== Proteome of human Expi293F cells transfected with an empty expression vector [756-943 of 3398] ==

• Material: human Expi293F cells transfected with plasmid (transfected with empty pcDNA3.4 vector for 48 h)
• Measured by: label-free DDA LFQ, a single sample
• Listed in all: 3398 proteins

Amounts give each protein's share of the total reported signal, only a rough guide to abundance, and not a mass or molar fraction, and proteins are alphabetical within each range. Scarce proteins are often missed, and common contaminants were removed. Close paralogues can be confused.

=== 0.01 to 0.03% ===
{"symbol": "ACACA", "protein id": "Q13085", "protein name": "Acetyl-CoA carboxylase 1"}
{"symbol": "ACADM", "protein id": "P11310", "protein name": "Medium-chain specific acyl-CoA dehydrogenase, mitochondrial"}
{"symbol": "ACBD3", "protein id": "Q9H3P7", "protein name": "Golgi resident protein GCP60"}
{"symbol": "ACSL3", "protein id": "O95573", "protein name": "Fatty acid CoA ligase Acsl3"}
{"symbol": "AGPS", "protein id": "O00116", "protein name": "Alkyldihydroxyacetonephosphate synthase, peroxisomal"}
{"symbol": "AKR7A2", "protein id": "O43488", "protein name": "Aflatoxin B1 aldehyde reductase member 2"}
{"symbol": "ANKLE2", "protein id": "Q86XL3", "protein name": "Ankyrin repeat and LEM domain-containing protein 2"}
{"symbol": "ANP32B", "protein id": "Q92688", "protein name": "Acidic leucine-rich nuclear phosphoprotein 32 family member B"}
{"symbol": "ANXA7", "protein id": "P20073", "protein name": "Annexin A7"}
{"symbol": "AP2A1", "protein id": "O95782", "protein name": "AP-2 complex subunit alpha-1"}
{"symbol": "APMAP", "protein id": "Q9HDC9", "protein name": "Adipocyte plasma membrane-associated protein"}
{"symbol": "ARF1/ARF3", "protein id": "P84077", "protein name": "ADP-ribosylation factor 1"}
{"symbol": "ATP1B3", "protein id": "P54709", "protein name": "Sodium/potassium-transporting ATPase subunit beta-3"}
{"symbol": "ATXN10", "protein id": "Q9UBB4", "protein name": "Ataxin-10"}
{"symbol": "BAZ1B", "protein id": "Q9UIG0", "protein name": "Tyrosine-protein kinase BAZ1B"}
{"symbol": "BUB3", "protein id": "O43684", "protein name": "Mitotic checkpoint protein BUB3"}
{"symbol": "BYSL", "protein id": "Q13895", "protein name": "Bystin"}
{"symbol": "C8orf33", "protein id": "Q9H7E9", "protein name": "UPF0488 protein C8orf33"}
{"symbol": "CAT", "protein id": "P04040", "protein name": "Catalase"}
{"symbol": "CCAR1", "protein id": "Q8IX12", "protein name": "Cell division cycle and apoptosis regulator protein 1"}
{"symbol": "CCAR2", "protein id": "Q8N163", "protein name": "Cell cycle and apoptosis regulator protein 2"}
{"symbol": "CCDC124", "protein id": "Q96CT7", "protein name": "Coiled-coil domain-containing protein 124"}
{"symbol": "CLINT1", "protein id": "Q14677", "protein name": "Clathrin interactor 1"}
{"symbol": "CLNS1A", "protein id": "P54105", "protein name": "Methylosome subunit pICln"}
{"symbol": "CORO1C", "protein id": "Q9ULV4", "protein name": "Coronin-1C"}
{"symbol": "CPD", "protein id": "O75976", "protein name": "Carboxypeptidase D"}
{"symbol": "CPSF6", "protein id": "Q16630", "protein name": "Cleavage and polyadenylation specificity factor subunit 6"}
{"symbol": "CPT2", "protein id": "P23786", "protein name": "Carnitine O-palmitoyltransferase 2, mitochondrial"}
{"symbol": "CRABP2", "protein id": "P29373", "protein name": "Cellular retinoic acid-binding protein 2"}
{"symbol": "CRTAP", "protein id": "O75718", "protein name": "Cartilage-associated protein"}
{"symbol": "CSTB", "protein id": "P04080", "protein name": "Cystatin-B"}
{"symbol": "CSTF2", "protein id": "P33240", "protein name": "Cleavage stimulation factor subunit 2"}
{"symbol": "CTNNB1", "protein id": "P35222", "protein name": "Catenin beta-1"}
{"symbol": "CTSD", "protein id": "P07339", "protein name": "Cathepsin D"}
{"symbol": "CZIB", "protein id": "Q9NWV4", "protein name": "CXXC motif containing zinc binding protein"}
{"symbol": "DBNL", "protein id": "Q9UJU6", "protein name": "Drebrin-like protein"}
{"symbol": "DCTN1", "protein id": "Q14203", "protein name": "Dynactin subunit 1"}
{"symbol": "DCTPP1", "protein id": "Q9H773", "protein name": "dCTP pyrophosphatase 1"}
{"symbol": "DDX19A", "protein id": "Q9NUU7", "protein name": "ATP-dependent RNA helicase DDX19A"}
{"symbol": "DDX42", "protein id": "Q86XP3", "protein name": "ATP-dependent RNA helicase DDX42"}
{"symbol": "DDX6", "protein id": "P26196", "protein name": "Probable ATP-dependent RNA helicase DDX6"}
{"symbol": "DKC1", "protein id": "O60832", "protein name": "H/ACA ribonucleoprotein complex subunit DKC1"}
{"symbol": "DNM2", "protein id": "P50570", "protein name": "Dynamin-2"}
{"symbol": "DSG2", "protein id": "Q14126", "protein name": "Desmoglein-2"}
{"symbol": "DYNC1I2", "protein id": "Q13409", "protein name": "Cytoplasmic dynein 1 intermediate chain 2"}
{"symbol": "EBNA1BP2", "protein id": "Q99848", "protein name": "Probable rRNA-processing protein EBP2"}
{"symbol": "ECH1", "protein id": "Q13011", "protein name": "Delta(3,5)-Delta(2,4)-dienoyl-CoA isomerase, mitochondrial"}
{"symbol": "ECI1", "protein id": "P42126", "protein name": "Enoyl-CoA delta isomerase 1, mitochondrial"}
{"symbol": "ECPAS", "protein id": "Q5VYK3", "protein name": "Proteasome adapter and scaffold protein ECM29"}
{"symbol": "EDC4", "protein id": "Q6P2E9", "protein name": "Enhancer of mRNA-decapping protein 4"}
{"symbol": "EIF2B3", "protein id": "Q9NR50", "protein name": "Translation initiation factor eIF2B subunit gamma"}
{"symbol": "EIF3J", "protein id": "O75822", "protein name": "Eukaryotic translation initiation factor 3 subunit J"}
{"symbol": "EIF3M", "protein id": "Q7L2H7", "protein name": "Eukaryotic translation initiation factor 3 subunit M"}
{"symbol": "EIF5", "protein id": "P55010", "protein name": "Eukaryotic translation initiation factor 5"}
{"symbol": "ELOB", "protein id": "Q15370", "protein name": "Elongin-B"}
{"symbol": "EMC1", "protein id": "Q8N766", "protein name": "ER membrane protein complex subunit 1"}
{"symbol": "ERP29", "protein id": "P30040", "protein name": "Endoplasmic reticulum resident protein 29"}
{"symbol": "ESD", "protein id": "P10768", "protein name": "S-formylglutathione hydrolase"}
{"symbol": "FAM162A", "protein id": "Q96A26", "protein name": "Protein FAM162A"}
{"symbol": "FKBP5", "protein id": "Q13451", "protein name": "Peptidyl-prolyl cis-trans isomerase FKBP5"}
{"symbol": "FLNC", "protein id": "Q14315", "protein name": "Filamin-C"}
{"symbol": "FLOT2", "protein id": "Q14254", "protein name": "Flotillin-2"}
{"symbol": "FTL", "protein id": "P02792", "protein name": "Ferritin light chain"}
{"symbol": "FTSJ3", "protein id": "Q8IY81", "protein name": "pre-rRNA 2'-O-ribose RNA methyltransferase FTSJ3"}
{"symbol": "GLUL", "protein id": "P15104", "protein name": "Glutamine synthetase"}
{"symbol": "GNL3", "protein id": "Q9BVP2", "protein name": "Guanine nucleotide-binding protein-like 3"}
{"symbol": "GOT1", "protein id": "P17174", "protein name": "Aspartate aminotransferase, cytoplasmic"}
{"symbol": "GRSF1", "protein id": "Q12849", "protein name": "G-rich sequence factor 1"}
{"symbol": "GSS", "protein id": "P48637", "protein name": "Glutathione synthetase"}
{"symbol": "H1-10", "protein id": "Q92522", "protein name": "Histone H1.10"}
{"symbol": "HACD3", "protein id": "Q9P035", "protein name": "Very-long-chain (3R)-3-hydroxyacyl-CoA dehydratase 3"}
{"symbol": "HADHB", "protein id": "P55084", "protein name": "Trifunctional enzyme subunit beta, mitochondrial"}
{"symbol": "HAT1", "protein id": "O14929", "protein name": "Histone acetyltransferase type B catalytic subunit"}
{"symbol": "HCFC1", "protein id": "P51610", "protein name": "Host cell factor 1"}
{"symbol": "HDAC1", "protein id": "Q13547", "protein name": "Histone deacetylase 1"}
{"symbol": "HEBP2", "protein id": "Q9Y5Z4", "protein name": "Heme-binding protein 2"}
{"symbol": "HLA-A", "protein id": "P04439", "protein name": "HLA class I histocompatibility antigen, A alpha chain"}
{"symbol": "HNRNPUL2", "protein id": "Q1KMD3", "protein name": "Heterogeneous nuclear ribonucleoprotein U-like protein 2"}
{"symbol": "JPT1", "protein id": "Q9UK76", "protein name": "Jupiter microtubule associated homolog 1"}
{"symbol": "KLC1", "protein id": "Q07866", "protein name": "Kinesin light chain 1"}
{"symbol": "LARP1", "protein id": "Q6PKG0", "protein name": "La-related protein 1"}
{"symbol": "LIG3", "protein id": "P49916", "protein name": "DNA ligase 3"}
{"symbol": "LMAN1", "protein id": "P49257", "protein name": "Protein ERGIC-53"}
{"symbol": "LSM8", "protein id": "O95777", "protein name": "U6 snRNA-associated Sm-like protein LSm8"}
{"symbol": "MACF1", "protein id": "Q9UPN3", "protein name": "Microtubule-actin cross-linking factor 1, isoforms 1/2/3/4/5"}
{"symbol": "MAGED2", "protein id": "Q9UNF1", "protein name": "Melanoma-associated antigen D2"}
{"symbol": "MARCKS", "protein id": "P29966", "protein name": "Myristoylated alanine-rich C-kinase substrate"}
{"symbol": "METAP2", "protein id": "P50579", "protein name": "Methionine aminopeptidase 2"}
{"symbol": "MRPS27", "protein id": "Q92552", "protein name": "Small ribosomal subunit protein mS27"}
{"symbol": "MSH2", "protein id": "P43246", "protein name": "DNA mismatch repair protein Msh2"}
{"symbol": "NANS", "protein id": "Q9NR45", "protein name": "N-acetylneuraminate-9-phosphate synthase"}
{"symbol": "NAP1L4", "protein id": "Q99733", "protein name": "Nucleosome assembly protein 1-like 4"}
{"symbol": "NAXE", "protein id": "Q8NCW5", "protein name": "NAD(P)H-hydrate epimerase"}
{"symbol": "NCAPD2", "protein id": "Q15021", "protein name": "Condensin complex subunit 1"}
{"symbol": "NDUFA9", "protein id": "Q16795", "protein name": "NADH dehydrogenase [ubiquinone] 1 alpha subcomplex subunit 9, mitochondrial"}
{"symbol": "NDUFS3", "protein id": "O75489", "protein name": "NADH dehydrogenase [ubiquinone] iron-sulfur protein 3, mitochondrial"}
{"symbol": "NMT1", "protein id": "P30419", "protein name": "Glycylpeptide N-tetradecanoyltransferase 1"}
{"symbol": "NNT", "protein id": "Q13423", "protein name": "NAD(P) transhydrogenase, mitochondrial"}
{"symbol": "NUP153", "protein id": "P49790", "protein name": "Nuclear pore complex protein Nup153"}
{"symbol": "OPA1", "protein id": "O60313", "protein name": "Dynamin-like GTPase OPA1, mitochondrial"}
{"symbol": "P4HA1", "protein id": "P13674", "protein name": "Prolyl 4-hydroxylase subunit alpha-1"}
{"symbol": "PAFAH1B3", "protein id": "Q15102", "protein name": "Platelet-activating factor acetylhydrolase IB subunit alpha1"}
{"symbol": "PDS5A", "protein id": "Q29RF7", "protein name": "Sister chromatid cohesion protein PDS5 homolog A"}
{"symbol": "PES1", "protein id": "O00541", "protein name": "Pescadillo homolog"}
{"symbol": "PFKL", "protein id": "P17858", "protein name": "ATP-dependent 6-phosphofructokinase, liver type"}
{"symbol": "PGAM5", "protein id": "Q96HS1", "protein name": "Serine/threonine-protein phosphatase PGAM5, mitochondrial"}
{"symbol": "PIN1", "protein id": "Q13526", "protein name": "Peptidyl-prolyl cis-trans isomerase NIMA-interacting 1"}
{"symbol": "PITPNB", "protein id": "P48739", "protein name": "Phosphatidylinositol transfer protein beta isoform"}
{"symbol": "PLIN3", "protein id": "O60664", "protein name": "Perilipin-3"}
{"symbol": "PNN", "protein id": "Q9H307", "protein name": "Pinin"}
{"symbol": "PPAT", "protein id": "Q06203", "protein name": "Amidophosphoribosyltransferase"}
{"symbol": "PPP2CA/PPP2CB", "protein id": "P67775", "protein name": "Serine/threonine-protein phosphatase 2A catalytic subunit alpha isoform"}
{"symbol": "PPP2R2A", "protein id": "P63151", "protein name": "Serine/threonine-protein phosphatase 2A 55 kDa regulatory subunit B alpha isoform"}
{"symbol": "PRDX5", "protein id": "P30044", "protein name": "Peroxiredoxin-5, mitochondrial"}
{"symbol": "PREP", "protein id": "P48147", "protein name": "Prolyl endopeptidase"}
{"symbol": "PRMT1", "protein id": "Q99873", "protein name": "Protein arginine N-methyltransferase 1"}
{"symbol": "PRPF4", "protein id": "O43172", "protein name": "U4/U6 small nuclear ribonucleoprotein Prp4"}
{"symbol": "PRPF40A", "protein id": "O75400", "protein name": "Pre-mRNA-processing factor 40 homolog A"}
{"symbol": "PRRC2C", "protein id": "Q9Y520", "protein name": "Protein PRRC2C"}
{"symbol": "PSMB2", "protein id": "P49721", "protein name": "Proteasome subunit beta type-2"}
{"symbol": "PSMB7", "protein id": "Q99436", "protein name": "Proteasome subunit beta type-7"}
{"symbol": "PSPC1", "protein id": "Q8WXF1", "protein name": "Paraspeckle component 1"}
{"symbol": "PTGES3", "protein id": "Q15185", "protein name": "Prostaglandin E synthase 3"}
{"symbol": "PYCR2", "protein id": "Q96C36", "protein name": "Pyrroline-5-carboxylate reductase 2"}
{"symbol": "QKI", "protein id": "Q96PU8", "protein name": "KH domain-containing RNA-binding protein QKI"}
{"symbol": "RALY", "protein id": "Q9UKM9", "protein name": "RNA-binding protein Raly"}
{"symbol": "RBM26", "protein id": "Q5T8P6", "protein name": "RNA-binding protein 26"}
{"symbol": "RBM28", "protein id": "Q9NW13", "protein name": "RNA-binding protein 28"}
{"symbol": "RBM3", "protein id": "P98179", "protein name": "RNA-binding protein 3"}
{"symbol": "RDX", "protein id": "P35241", "protein name": "Radixin"}
{"symbol": "RNPEP", "protein id": "Q9H4A4", "protein name": "Aminopeptidase B"}
{"symbol": "RPA3", "protein id": "P35244", "protein name": "Replication protein A 14 kDa subunit"}
{"symbol": "RPL22", "protein id": "P35268", "protein name": "Large ribosomal subunit protein eL22"}
{"symbol": "RPL31", "protein id": "P62899", "protein name": "Large ribosomal subunit protein eL31"}
{"symbol": "RPRD1A", "protein id": "Q96P16", "protein name": "Regulation of nuclear pre-mRNA domain-containing protein 1A"}
{"symbol": "RRP12", "protein id": "Q5JTH9", "protein name": "RRP12-like protein"}
{"symbol": "RRP1B", "protein id": "Q14684", "protein name": "Ribosomal RNA processing protein 1 homolog B"}
{"symbol": "SAR1A", "protein id": "Q9NR31", "protein name": "Small COPII coat GTPase SAR1A"}
{"symbol": "SDHB", "protein id": "P21912", "protein name": "Succinate dehydrogenase [ubiquinone] iron-sulfur subunit, mitochondrial"}
{"symbol": "SEC13", "protein id": "P55735", "protein name": "Protein SEC13 homolog"}
{"symbol": "SEC61B", "protein id": "P60468", "protein name": "Protein transport protein Sec61 subunit beta"}
{"symbol": "SEC63", "protein id": "Q9UGP8", "protein name": "Translocation protein SEC63 homolog"}
{"symbol": "SEPTIN11", "protein id": "Q9NVA2", "protein name": "Septin-11"}
{"symbol": "SEPTIN9", "protein id": "Q9UHD8", "protein name": "Septin-9"}
{"symbol": "SGTA", "protein id": "O43765", "protein name": "Small glutamine-rich tetratricopeptide repeat-containing protein alpha"}
{"symbol": "SLC1A5", "protein id": "Q15758", "protein name": "Neutral amino acid transporter B(0)"}
{"symbol": "SLC25A1", "protein id": "P53007", "protein name": "Tricarboxylate transport protein, mitochondrial"}
{"symbol": "SLC25A11", "protein id": "Q02978", "protein name": "Mitochondrial 2-oxoglutarate/malate carrier protein"}
{"symbol": "SLC25A13", "protein id": "Q9UJS0", "protein name": "Electrogenic aspartate/glutamate antiporter SLC25A13, mitochondrial"}
{"symbol": "SLIRP", "protein id": "Q9GZT3", "protein name": "SRA stem-loop-interacting RNA-binding protein, mitochondrial"}
{"symbol": "SMARCA4", "protein id": "P51532", "protein name": "SWI/SNF-related matrix-associated actin-dependent regulator of chromatin subfamily A member 4"}
{"symbol": "SNRPD1", "protein id": "P62314", "protein name": "Small nuclear ribonucleoprotein Sm D1"}
{"symbol": "SNRPE", "protein id": "P62304", "protein name": "Small nuclear ribonucleoprotein E"}
{"symbol": "SNX2", "protein id": "O60749", "protein name": "Sorting nexin-2"}
{"symbol": "SPAG9", "protein id": "O60271", "protein name": "C-Jun-amino-terminal kinase-interacting protein 4"}
{"symbol": "SRP14", "protein id": "P37108", "protein name": "Signal recognition particle 14 kDa protein"}
{"symbol": "SRP9", "protein id": "P49458", "protein name": "Signal recognition particle 9 kDa protein"}
{"symbol": "SRSF10", "protein id": "O75494", "protein name": "Serine/arginine-rich splicing factor 10"}
{"symbol": "SRSF5", "protein id": "Q13243", "protein name": "Serine/arginine-rich splicing factor 5"}
{"symbol": "STAU1", "protein id": "O95793", "protein name": "Double-stranded RNA-binding protein Staufen homolog 1"}
{"symbol": "SUCLG2", "protein id": "Q96I99", "protein name": "Succinate--CoA ligase [GDP-forming] subunit beta, mitochondrial"}
{"symbol": "SUMO1", "protein id": "P63165", "protein name": "Small ubiquitin-related modifier 1"}
{"symbol": "SUPT5H", "protein id": "O00267", "protein name": "Transcription elongation factor SPT5"}
{"symbol": "SUPT6H", "protein id": "Q7KZ85", "protein name": "Transcription elongation factor SPT6"}
{"symbol": "SYMPK", "protein id": "Q92797", "protein name": "Symplekin"}
{"symbol": "TARDBP", "protein id": "Q13148", "protein name": "TAR DNA-binding protein 43"}
{"symbol": "TBL3", "protein id": "Q12788", "protein name": "Transducin beta-like protein 3"}
{"symbol": "TCERG1", "protein id": "O14776", "protein name": "Transcription elongation regulator 1"}
{"symbol": "TFG", "protein id": "Q92734", "protein name": "Protein TFG"}
{"symbol": "TFRC", "protein id": "P02786", "protein name": "Transferrin receptor protein 1"}
{"symbol": "TMA7", "protein id": "Q9Y2S6", "protein name": "Translation machinery-associated protein 7"}
{"symbol": "TMX1", "protein id": "Q9H3N1", "protein name": "Thioredoxin-related transmembrane protein 1"}
{"symbol": "TRMT10C", "protein id": "Q7L0Y3", "protein name": "tRNA methyltransferase 10 homolog C"}
{"symbol": "TXNDC12", "protein id": "O95881", "protein name": "Thioredoxin domain-containing protein 12"}
{"symbol": "TXNDC17", "protein id": "Q9BRA2", "protein name": "Thioredoxin domain-containing protein 17"}
{"symbol": "UBE2I", "protein id": "P63279", "protein name": "SUMO-conjugating enzyme UBC9"}
{"symbol": "UBE2V2", "protein id": "Q15819", "protein name": "Ubiquitin-conjugating enzyme E2 variant 2"}
{"symbol": "UBR4", "protein id": "Q5T4S7", "protein name": "E3 ubiquitin-protein ligase UBR4"}
{"symbol": "UBTF", "protein id": "P17480", "protein name": "Nucleolar transcription factor 1"}
{"symbol": "UFL1", "protein id": "O94874", "protein name": "E3 UFM1-protein ligase 1"}
{"symbol": "UGGT1", "protein id": "Q9NYU2", "protein name": "UDP-glucose:glycoprotein glucosyltransferase 1"}
{"symbol": "UMPS", "protein id": "P11172", "protein name": "Uridine 5'-monophosphate synthase"}
{"symbol": "UPF1", "protein id": "Q92900", "protein name": "Regulator of nonsense transcripts 1"}
{"symbol": "USP7", "protein id": "Q93009", "protein name": "Ubiquitin carboxyl-terminal hydrolase 7"}
{"symbol": "VAMP3", "protein id": "Q15836", "protein name": "Vesicle-associated membrane protein 3"}
{"symbol": "WDR12", "protein id": "Q9GZL7", "protein name": "Ribosome biogenesis protein WDR12"}
{"symbol": "ZFR", "protein id": "Q96KR1", "protein name": "Zinc finger RNA-binding protein"}
{"symbol": "ZNF207", "protein id": "O43670", "protein name": "BUB3-interacting and GLEBS motif-containing protein ZNF207"}